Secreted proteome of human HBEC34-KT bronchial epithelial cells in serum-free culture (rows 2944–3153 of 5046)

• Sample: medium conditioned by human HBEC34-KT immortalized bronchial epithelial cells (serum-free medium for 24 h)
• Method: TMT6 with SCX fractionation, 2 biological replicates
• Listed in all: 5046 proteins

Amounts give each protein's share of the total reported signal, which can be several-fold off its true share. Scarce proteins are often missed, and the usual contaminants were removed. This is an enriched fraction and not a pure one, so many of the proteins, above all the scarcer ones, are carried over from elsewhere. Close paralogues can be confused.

CIP2A (Protein CIP2A) [Q8TCG1]: 43 ppm, known location: cytoplasm and chromosome; COPZ1 (Coatomer subunit zeta-1) [P61923]: 43 ppm, known location: cytoplasm and Golgi; DYNLL2 (Dynein light chain 2, cytoplasmic) [Q96FJ2]: 43 ppm, known location: cytoplasm and cytoskeleton; LRPAP1 (Alpha-2-macroglobulin receptor-associated protein) [P30533]: 43 ppm, known location: rough endoplasmic reticulum lumen and endoplasmic reticulum; FN3K (Fructosamine-3-kinase) [Q9H479]: 43 ppm; FNBP1 (Formin-binding protein 1) [Q96RU3]: 43 ppm, known location: cytoplasm and cytoskeleton; SH3BGRL (Adapter SH3BGRL) [O75368]: 43 ppm, known location: cytoplasm and cytosol; BAZ2A (Bromodomain adjacent to zinc finger domain protein 2A) [Q9UIF9]: 43 ppm, known location: nucleus and nucleolus; PDHB (Pyruvate dehydrogenase E1 component subunit beta, mitochondrial) [P11177]: 43 ppm, known location: mitochondrion; MTMR1 (Phosphatidylinositol-3-phosphate phosphatase MTMR1) [Q13613]: 43 ppm, known location: cell membrane and cytoplasm; FAM111B (Serine protease FAM111B) [Q6SJ93]: 43 ppm; FLAD1 (FAD synthase) [Q8NFF5]: 43 ppm, known location: mitochondrion and cytoplasm; SNX27 (Sorting nexin-27) [Q96L92]: 43 ppm, known location: early endosome membrane and cytoplasm.
FSD1L (FSD1-like protein) [Q9BXM9]: 43 ppm; NFKBIB (NF-kappa-B inhibitor beta) [Q15653]: 43 ppm, known location: cytoplasm and nucleus; RAVER1 (E9PAU2_HUMAN Ribonucleoprotein PTB-binding 1) [E9PAU2]: 43 ppm; MAPK9 (Mitogen-activated protein kinase 9) [P45984]: 43 ppm, known location: cytoplasm and nucleus; TBL2 (Transducin beta-like protein 2) [Q9Y4P3]: 43 ppm; AKAP1 (A-kinase anchor protein 1, mitochondrial) [Q92667]: 43 ppm, known location: mitochondrion; XRN1 (5'-3' exoribonuclease 1) [Q8IZH2]: 43 ppm, known location: cytoplasm; UBA5 (Ubiquitin-like modifier-activating enzyme 5) [Q9GZZ9]: 43 ppm, known location: cytoplasm and nucleus; NIPSNAP1 (Protein NipSnap homolog 1) [Q9BPW8]: 43 ppm, known location: mitochondrion; USP19 (Ubiquitin carboxyl-terminal hydrolase 19) [O94966]: 42 ppm, known location: endoplasmic reticulum; KATNB1 (Katanin p80 WD40 repeat-containing subunit B1) [Q9BVA0]: 42 ppm, known location: cytoplasm and cytoskeleton; PHLDB1 (Pleckstrin homology-like domain family B member 1) [Q86UU1]: 42 ppm; STK26 (Serine/threonine-protein kinase 26) [Q9P289]: 42 ppm, known location: cytoplasm and Golgi.
TUBA4A (Tubulin alpha-4A chain) [P68366]: 42 ppm, known location: cytoplasm and cytoskeleton; CDH6 (Cadherin-6) [P55285]: 42 ppm, known location: cell membrane; ARMCX3 (Armadillo repeat-containing X-linked protein 3) [Q9UH62]: 42 ppm, known location: mitochondrion and cytoplasm; GNG12 (Guanine nucleotide-binding protein G(I)/G(S)/G(O) subunit gamma-12) [Q9UBI6]: 42 ppm, known location: cell membrane; DDI2 (Protein DDI1 homolog 2) [Q5TDH0]: 42 ppm, known location: cytoplasm and cytosol; AGK (Acylglycerol kinase, mitochondrial) [Q53H12]: 42 ppm, known location: mitochondrion; BECN1 (Beclin-1) [Q14457]: 42 ppm, known location: cytoplasm and Golgi; BRD2 (Bromodomain-containing protein 2) [P25440]: 42 ppm, known location: nucleus and chromosome; DTNA (Dystrobrevin alpha) [Q9Y4J8]: 42 ppm, known location: cytoplasm and synapse; UBXN4 (UBX domain-containing protein 4) [Q92575]: 42 ppm, known location: endoplasmic reticulum and nucleus; NDUFS2 (NADH dehydrogenase [ubiquinone] iron-sulfur protein 2, mitochondrial) [O75306]: 42 ppm, known location: mitochondrion; CTDP1 (RNA polymerase II subunit A C-terminal domain phosphatase) [Q9Y5B0]: 42 ppm, known location: nucleus and cytoplasm; RBPJ (Recombining binding protein suppressor of hairless) [Q06330]: 42 ppm, known location: nucleus and cytoplasm.
RCOR1 (REST corepressor 1) [Q9UKL0]: 42 ppm, known location: nucleus; NIT1 (Deaminated glutathione amidase) [Q86X76]: 42 ppm, known location: mitochondrion and cytoplasm; MRPL2 (Large ribosomal subunit protein uL2m) [Q5T653]: 42 ppm, known location: mitochondrion; STAT5A (Signal transducer and activator of transcription 5A) [P42229]: 42 ppm, known location: cytoplasm and nucleus; SLC44A1 (Choline transporter-like protein 1) [Q8WWI5]: 42 ppm, known location: cell membrane and mitochondrion; PYCR1 (Pyrroline-5-carboxylate reductase 1, mitochondrial) [P32322]: 42 ppm, known location: mitochondrion; SLIT1 (Slit homolog 1 protein) [O75093]: 42 ppm, known location: secreted; RPLP1 (Large ribosomal subunit protein P1) [P05386]: 42 ppm; CLGN (Calmegin) [O14967]: 42 ppm, known location: endoplasmic reticulum; GTF3C1 (General transcription factor 3C polypeptide 1) [Q12789]: 42 ppm, known location: nucleus; NCAM2 (Neural cell adhesion molecule 2) [O15394]: 42 ppm, known location: cell membrane; PKN1 (Serine/threonine-protein kinase N1) [Q16512]: 42 ppm, known location: cytoplasm and nucleus; HMOX2 (Heme oxygenase 2) [P30519]: 42 ppm, known location: microsome membrane and endoplasmic reticulum.
TK1 (Thymidine kinase, cytosolic) [P04183]: 42 ppm, known location: cytoplasm; ACAA1 (3-ketoacyl-CoA thiolase, peroxisomal) [P09110]: 42 ppm, known location: peroxisome; SMARCA2 (SWI/SNF-related matrix-associated actin-dependent regulator of chromatin subfamily A member 2) [P51531]: 42 ppm, known location: nucleus; CDKN2A (Cyclin-dependent kinase inhibitor 2A) [P42771]: 42 ppm, known location: cytoplasm and nucleus; OSCP1 (Protein OSCP1) [Q8WVF1]: 42 ppm, known location: basal cell membrane; FBP1 (Fructose-1,6-bisphosphatase 1) [P09467]: 42 ppm; EXOSC7 (Exosome complex component RRP42) [Q15024]: 42 ppm, known location: nucleus and nucleolus; HERC1 (Probable E3 ubiquitin-protein ligase HERC1) [Q15751]: 42 ppm, known location: membrane and cytoplasm; DERA (Deoxyribose-phosphate aldolase) [Q9Y315]: 41 ppm, known location: cytoplasm and cytoplasmic granule; SERPING1 (Plasma protease C1 inhibitor) [P05155]: 41 ppm, known location: secreted; ITGAV (Integrin alpha-V) [P06756]: 41 ppm, known location: cell membrane and cell junction; UCK1 (Uridine-cytidine kinase 1) [Q9HA47]: 41 ppm; RTN4R (Reticulon-4 receptor) [Q9BZR6]: 41 ppm, known location: cell membrane and membrane raft.
HTRA2 (Serine protease HTRA2, mitochondrial) [O43464]: 41 ppm, known location: mitochondrion and endoplasmic reticulum; DPH5 (Diphthine methyl ester synthase) [Q9H2P9]: 41 ppm; SAMM50 (Sorting and assembly machinery component 50 homolog) [Q9Y512]: 41 ppm, known location: mitochondrion and cytoplasm; USP8 (Ubiquitin carboxyl-terminal hydrolase 8) [P40818]: 41 ppm, known location: cytoplasm and nucleus; DYNLRB1 (Dynein light chain roadblock-type 1) [Q9NP97]: 41 ppm, known location: cytoplasm and cytoskeleton; DDX56 (Probable ATP-dependent RNA helicase DDX56) [Q9NY93]: 41 ppm, known location: nucleus and nucleolus; SMARCB1 (SWI/SNF-related matrix-associated actin-dependent regulator of chromatin subfamily B member 1) [Q12824]: 41 ppm, known location: nucleus; BAX (Apoptosis regulator BAX) [Q07812]: 41 ppm, known location: mitochondrion and cytoplasm; VEZF1 (Vascular endothelial zinc finger 1) [Q14119]: 41 ppm, known location: nucleus; CNOT10 (CCR4-NOT transcription complex subunit 10) [Q9H9A5]: 41 ppm, known location: cytoplasm and nucleus; C17orf75 (Protein Njmu-R1) [Q9HAS0]: 41 ppm, known location: Golgi and cytoplasmic vesicle; NUP37 (Nucleoporin Nup37) [Q8NFH4]: 41 ppm, known location: chromosome and centromere; NDUFB10 (NADH dehydrogenase [ubiquinone] 1 beta subcomplex subunit 10) [O96000]: 41 ppm, known location: mitochondrion.
ZMYM3 (Zinc finger MYM-type protein 3) [Q14202]: 41 ppm, known location: nucleus; EXOSC1 (Exosome complex component CSL4) [Q9Y3B2]: 41 ppm, known location: nucleus and nucleolus; NRAS (GTPase NRas) [P01111]: 41 ppm, known location: cell membrane and Golgi; TRAPPC3 (Trafficking protein particle complex subunit 3) [O43617]: 41 ppm, known location: Golgi and endoplasmic reticulum; ECT2 (Protein ECT2) [Q9H8V3]: 41 ppm, known location: nucleus and cytoplasm; ARID2 (AT-rich interactive domain-containing protein 2) [Q68CP9]: 41 ppm, known location: nucleus; SCARB1 (Scavenger receptor class B member 1) [Q8WTV0]: 41 ppm, known location: cell membrane and membrane; SH3KBP1 (SH3 domain-containing kinase-binding protein 1) [Q96B97]: 41 ppm, known location: cytoplasm and cytoskeleton; NUB1 (NEDD8 ultimate buster 1) [Q9Y5A7]: 41 ppm, known location: nucleus; RPS27 (Small ribosomal subunit protein eS27) [P42677]: 41 ppm, known location: cytoplasm and nucleus; NLE1 (Notchless protein homolog 1) [Q9NVX2]: 41 ppm, known location: nucleus and nucleolus; DDX41 (Probable ATP-dependent RNA helicase DDX41) [Q9UJV9]: 41 ppm, known location: nucleus and cytoplasm; NEDD1 (Protein NEDD1) [Q8NHV4]: 41 ppm, known location: cytoplasm and cytoskeleton.
C11orf54 (Ester hydrolase C11orf54) [Q9H0W9]: 41 ppm, known location: nucleus and cytoplasm; POLR1C (DNA-directed RNA polymerases I and III subunit RPAC1) [O15160]: 40 ppm, known location: nucleus and nucleolus; RABEP2 (Rab GTPase-binding effector protein 2) [Q9H5N1]: 40 ppm, known location: cytoplasm and early endosome; LRRC57 (Leucine-rich repeat-containing protein 57) [Q8N9N7]: 40 ppm, known location: membrane; C8orf33 (UPF0488 protein C8orf33) [Q9H7E9]: 40 ppm; FAM114A2 (Protein FAM114A2) [Q9NRY5]: 40 ppm; TMA7 (Translation machinery-associated protein 7) [Q9Y2S6]: 40 ppm; KIF3A (Kinesin-like protein KIF3A) [Q9Y496]: 40 ppm, known location: cytoplasm and cytoskeleton; NSRP1 (Nuclear speckle splicing regulatory protein 1) [Q9H0G5]: 40 ppm, known location: nucleus; NDRG3 (Protein NDRG3) [Q9UGV2]: 40 ppm; FBLIM1 (Filamin-binding LIM protein 1) [Q8WUP2]: 40 ppm, known location: cell junction and focal adhesion; PSMF1 (Proteasome inhibitor PI31 subunit) [Q92530]: 40 ppm, known location: cytoplasm and endoplasmic reticulum; SYT1 (Synaptotagmin-1) [P21579]: 40 ppm, known location: cytoplasmic vesicle and secretory vesicle membrane.
NUDCD2 (NudC domain-containing protein 2) [Q8WVJ2]: 40 ppm, known location: chromosome and centromere; IK (Protein Red) [Q13123]: 40 ppm, known location: nucleus and nucleoplasm; SUMO3 (Small ubiquitin-related modifier 3) [P55854]: 40 ppm, known location: cytoplasm and nucleus; ECI2 (Enoyl-CoA delta isomerase 2) [O75521]: 40 ppm, known location: mitochondrion and peroxisome; CRLF3 (Cytokine receptor-like factor 3) [Q8IUI8]: 40 ppm, known location: cytoplasm; LSM14B (Protein LSM14 homolog B) [Q9BX40]: 40 ppm, known location: cytoplasm and cytoplasmic ribonucleoprotein granule; TAOK2 (Serine/threonine-protein kinase TAO2) [Q9UL54]: 40 ppm, known location: cytoplasmic vesicle membrane and cytoplasm; CHAF1A (Chromatin assembly factor 1 subunit A) [Q13111]: 40 ppm, known location: nucleus; PLA2G15 (Lysosomal phospholipase A and acyltransferase) [Q8NCC3]: 40 ppm, known location: lysosome and secreted; HS1BP3 (HCLS1-binding protein 3) [Q53T59]: 40 ppm; FLT1 (Vascular endothelial growth factor receptor 1) [P17948]: 40 ppm, known location: cell membrane and endosome; TXNDC16 (Thioredoxin domain-containing protein 16) [Q9P2K2]: 40 ppm, known location: secreted and endoplasmic reticulum; MAPK10 (Mitogen-activated protein kinase 10) [P53779]: 40 ppm, known location: cytoplasm and membrane.
OLFM2 (Noelin-2) [O95897]: 40 ppm, known location: secreted and synapse; MRPL44 (Large ribosomal subunit protein mL44) [Q9H9J2]: 40 ppm, known location: mitochondrion; COL18A1 (Collagen alpha-1(XVIII) chain) [P39060]: 40 ppm, known location: secreted and extracellular space; PPM1E (Protein phosphatase 1E) [Q8WY54]: 40 ppm, known location: nucleus and cytoplasm; DNAJA3 (DnaJ homolog subfamily A member 3, mitochondrial) [Q96EY1]: 40 ppm, known location: mitochondrion and cytoplasm; SEC24A (Protein transport protein Sec24A) [O95486]: 40 ppm, known location: cytoplasmic vesicle and copii-coated vesicle membrane; CARS2 (Probable cysteine--tRNA ligase, mitochondrial) [Q9HA77]: 40 ppm, known location: mitochondrion; OGN (Mimecan) [P20774]: 39 ppm, known location: secreted and extracellular space; LIMS1 (LIM and senescent cell antigen-like-containing domain protein 1) [P48059]: 39 ppm, known location: cell junction and focal adhesion; JAM3 (Junctional adhesion molecule C) [Q9BX67]: 39 ppm, known location: cell membrane and cell junction; POLR2E (DNA-directed RNA polymerases I, II, and III subunit RPABC1) [P19388]: 39 ppm, known location: nucleus and nucleolus; SSU72 (RNA polymerase II subunit A C-terminal domain phosphatase SSU72) [Q9NP77]: 39 ppm, known location: nucleus and cytoplasm; MAPK3 (Mitogen-activated protein kinase 3) [P27361]: 39 ppm, known location: cytoplasm and nucleus.
MGST2 (Microsomal glutathione S-transferase 2) [Q99735]: 39 ppm, known location: endoplasmic reticulum and microsome membrane; APLP1 (Amyloid beta precursor like protein 1) [P51693]: 39 ppm, known location: cell membrane and cytoplasm; C1GALT1C1 (C1GALT1-specific chaperone 1) [Q96EU7]: 39 ppm, known location: membrane; PDE5A (cGMP-specific 3',5'-cyclic phosphodiesterase) [O76074]: 39 ppm; PACSIN1 (Protein kinase C and casein kinase substrate in neurons protein 1) [Q9BY11]: 39 ppm, known location: cytoplasm and cell projection; ACYP2 (Acylphosphatase-2) [P14621]: 39 ppm; EPHB3 (Ephrin type-B receptor 3) [P54753]: 39 ppm, known location: cell membrane and cell projection; SNF8 (Vacuolar-sorting protein SNF8) [Q96H20]: 39 ppm, known location: cytoplasm and endosome membrane; CSNK2A2 (Casein kinase II subunit alpha') [P19784]: 39 ppm, known location: nucleus and cytoplasm; UPF2 (Regulator of nonsense transcripts 2) [Q9HAU5]: 39 ppm, known location: cytoplasm and perinuclear region; CSRP2 (Cysteine and glycine-rich protein 2) [Q16527]: 39 ppm, known location: nucleus; SENP3 (Sentrin-specific protease 3) [Q9H4L4]: 39 ppm, known location: nucleus and nucleolus; ZMAT2 (Zinc finger matrin-type protein 2) [Q96NC0]: 39 ppm, known location: nucleus.
FIS1 (Mitochondrial fission 1 protein) [Q9Y3D6]: 39 ppm, known location: mitochondrion and peroxisome; RELCH (RAB11-binding protein RELCH) [Q9P260]: 39 ppm, known location: recycling endosome and Golgi; WBP4 (WW domain-binding protein 4) [O75554]: 39 ppm, known location: nucleus; FAM98A (Protein FAM98A) [Q8NCA5]: 39 ppm; NME7 (Nucleoside diphosphate kinase homolog 7) [Q9Y5B8]: 39 ppm, known location: cytoplasm and cytoskeleton; MRPS22 (Small ribosomal subunit protein mS22) [P82650]: 39 ppm, known location: mitochondrion; RPL35 (Large ribosomal subunit protein uL29) [P42766]: 39 ppm, known location: cytoplasm; PPP3CB (Serine/threonine-protein phosphatase 2B catalytic subunit beta isoform) [P16298]: 39 ppm, known location: cytoplasm; RSRC2 (Arginine/serine-rich coiled-coil protein 2) [Q7L4I2]: 39 ppm; MEPCE (7SK snRNA methylphosphate capping enzyme) [Q7L2J0]: 39 ppm, known location: nucleus; PPP1R18 (Phostensin) [Q6NYC8]: 39 ppm, known location: cytoplasm and cytoskeleton; TP53I11 (Tumor protein p53-inducible protein 11) [O14683]: 39 ppm, known location: membrane; AMOT (Angiomotin) [Q4VCS5]: 39 ppm, known location: cell junction and tight junction.
BPTF (Nucleosome-remodeling factor subunit BPTF) [Q12830]: 39 ppm, known location: cytoplasm and nucleus; SURF4 (Surfeit locus protein 4) [O15260]: 39 ppm, known location: endoplasmic reticulum and Golgi; PPP2R5C (Serine/threonine-protein phosphatase 2A 56 kDa regulatory subunit gamma isoform) [Q13362]: 39 ppm, known location: nucleus and chromosome; LSM14A (Protein LSM14 homolog A) [Q8ND56]: 39 ppm, known location: cytoplasm and p-body; IDH3G (Isocitrate dehydrogenase [NAD] subunit gamma, mitochondrial) [P51553]: 39 ppm, known location: mitochondrion; EEFSEC (Selenocysteine-specific elongation factor) [P57772]: 39 ppm, known location: cytoplasm and nucleus; MGST3 (Glutathione S-transferase 3, mitochondrial) [O14880]: 39 ppm, known location: mitochondrion; NLRP2 (NACHT, LRR and PYD domains-containing protein 2) [Q9NX02]: 39 ppm, known location: cytoplasm; SGF29 (SAGA-associated factor 29) [Q96ES7]: 38 ppm, known location: nucleus; SLC2A1 (Solute carrier family 2, facilitated glucose transporter member 1) [P11166]: 38 ppm, known location: cell membrane and melanosome; SCAMP3 (Secretory carrier-associated membrane protein 3) [O14828]: 38 ppm, known location: membrane; TOPBP1 (DNA topoisomerase 2-binding protein 1) [Q92547]: 38 ppm, known location: nucleus and chromosome; ARK2N (Protein ARK2N) [Q96B23]: 38 ppm, known location: nucleus.
DIS3L2 (DIS3-like exonuclease 2) [Q8IYB7]: 38 ppm, known location: cytoplasm and p-body; BRAF (Serine/threonine-protein kinase B-raf) [P15056]: 38 ppm, known location: nucleus and cytoplasm; RCN2 (Reticulocalbin-2) [Q14257]: 38 ppm, known location: endoplasmic reticulum; PCOLCE2 (Procollagen C-endopeptidase enhancer 2) [Q9UKZ9]: 38 ppm, known location: secreted; LZIC (Protein LZIC) [Q8WZA0]: 38 ppm; TAGLN (Transgelin) [Q01995]: 38 ppm, known location: cytoplasm; GGPS1 (Geranylgeranyl pyrophosphate synthase) [O95749]: 38 ppm, known location: cytoplasm and perinuclear region; HSDL2 (Hydroxysteroid dehydrogenase-like protein 2) [Q6YN16]: 38 ppm, known location: peroxisome and mitochondrion; PODXL2 (Podocalyxin-like protein 2) [Q9NZ53]: 38 ppm, known location: membrane; MGST1 (Microsomal glutathione S-transferase 1) [P10620]: 38 ppm, known location: endoplasmic reticulum and mitochondrion; RPS6KA3 (Ribosomal protein S6 kinase alpha-3) [P51812]: 38 ppm, known location: nucleus and cytoplasm; SUGP1 (SURP and G-patch domain-containing protein 1) [Q8IWZ8]: 38 ppm, known location: nucleus; PTGES2 (Prostaglandin E synthase 2) [Q9H7Z7]: 38 ppm, known location: Golgi and cytoplasm.
PRRC2B (Protein PRRC2B) [Q5JSZ5]: 38 ppm; HDDC2 (5'-deoxynucleotidase HDDC2) [Q7Z4H3]: 38 ppm; CCDC93 (Coiled-coil domain-containing protein 93) [Q567U6]: 38 ppm, known location: early endosome; ERGIC1 (Endoplasmic reticulum-Golgi intermediate compartment protein 1) [Q969X5]: 38 ppm, known location: endoplasmic reticulum and Golgi; KIFBP (KIF-binding protein) [Q96EK5]: 38 ppm, known location: cytoplasm and cytoskeleton; STAM2 (Signal transducing adapter molecule 2) [O75886]: 38 ppm, known location: cytoplasm and early endosome membrane; CDHR1 (Cadherin-related family member 1) [Q96JP9]: 38 ppm, known location: cell membrane; SEPTIN6 (Septin-6) [Q14141]: 38 ppm, known location: cytoplasm and cytoskeleton; GYS1 (Glycogen [starch] synthase, muscle) [P13807]: 38 ppm; DMXL2 (DmX-like protein 2) [Q8TDJ6]: 38 ppm, known location: cytoplasmic vesicle and secretory vesicle; AP1M2 (AP-1 complex subunit mu-2) [Q9Y6Q5]: 38 ppm, known location: Golgi and cytoplasmic vesicle; GINS1 (DNA replication complex GINS protein PSF1) [Q14691]: 38 ppm, known location: nucleus and chromosome; CDK2 (Cyclin-dependent kinase 2) [P24941]: 38 ppm, known location: cytoplasm and cytoskeleton.
SEC24B (Protein transport protein Sec24B) [O95487]: 38 ppm, known location: cytoplasmic vesicle and copii-coated vesicle membrane; PRPF38A (Pre-mRNA-splicing factor 38A) [Q8NAV1]: 38 ppm, known location: nucleus; COX5B (Cytochrome c oxidase subunit 5B, mitochondrial) [P10606]: 38 ppm, known location: mitochondrion; CMSS1 (Protein CMSS1) [Q9BQ75]: 38 ppm; KLHL41 (Kelch-like protein 41) [O60662]: 38 ppm, known location: cytoplasm and cytoskeleton; CCDC43 (Coiled-coil domain-containing protein 43) [Q96MW1]: 38 ppm; FECH (Ferrochelatase, mitochondrial) [P22830]: 37 ppm, known location: mitochondrion; FIP1L1 (Pre-mRNA 3'-end-processing factor FIP1) [Q6UN15]: 37 ppm, known location: nucleus; MARK3 (MAP/microtubule affinity-regulating kinase 3) [P27448]: 37 ppm, known location: cell membrane and cell projection; SCCPDH (Saccharopine dehydrogenase-like oxidoreductase) [Q8NBX0]: 37 ppm; CLPP (ATP-dependent Clp protease proteolytic subunit, mitochondrial) [Q16740]: 37 ppm, known location: mitochondrion; SREK1 (Splicing regulatory glutamine/lysine-rich protein 1) [Q8WXA9]: 37 ppm, known location: nucleus; COG1 (Conserved oligomeric Golgi complex subunit 1) [Q8WTW3]: 37 ppm, known location: Golgi.
MPHOSPH6 (M-phase phosphoprotein 6) [Q99547]: 37 ppm, known location: nucleus and nucleolus; TRIM33 (E3 ubiquitin-protein ligase TRIM33) [Q9UPN9]: 37 ppm, known location: nucleus.